MMAR_3087 (Conserved protein) in Mycobacterium marinum

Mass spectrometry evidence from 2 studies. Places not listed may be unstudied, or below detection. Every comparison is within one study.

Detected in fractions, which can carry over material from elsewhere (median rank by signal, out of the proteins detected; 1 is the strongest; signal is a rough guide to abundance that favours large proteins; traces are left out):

- cultured cells, cell surface; no. 320 of 1500 (1 study)
- cultured cells, culture medium; no. 500 of 1800 (1 study)

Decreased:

- pecA deletion vs wild type — surface-associated protein fraction (Genapol X-080 extract) of Mycobacterium marinum cultures — 1.9-fold (n=3)